# Saccharomyces cerevisiae RFX1 RFX-like DNA-binding protein RFX1

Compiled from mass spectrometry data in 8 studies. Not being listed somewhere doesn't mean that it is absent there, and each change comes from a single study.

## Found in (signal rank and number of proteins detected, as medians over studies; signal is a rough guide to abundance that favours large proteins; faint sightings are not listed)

- cultured cells  #2100 of 3400 (4 studies, 2000 to 2800)

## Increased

- Saccharomyces cerevisiae BY4741 cells; 2 h glycerol at 37°C vs glucose, wild type: 1.5× (n=4)

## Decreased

- Saccharomyces cerevisiae chemostat cultures at dilution rate 0.2 per hour; nitrogen limitation (C/N 50) vs carbon limitation: 1.8× (n=2)

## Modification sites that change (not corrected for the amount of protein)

- S173 phosphorylation (P48743): Saccharomyces cerevisiae cells grown in SD medium; heat shock vs exponential growth, both untreated: 5.9× lower (n=3)
- S173 phosphorylation (P48743): Saccharomyces cerevisiae wild-type cells grown in synthetic dextrose complete medium; nitrogen starvation vs exponential growth, wild type: 1.6× lower (n=6)
- T199 phosphorylation (P48743): Saccharomyces cerevisiae wild-type cells grown in synthetic dextrose complete medium; nitrogen starvation vs exponential growth, wild type: 3.8× lower (n=6)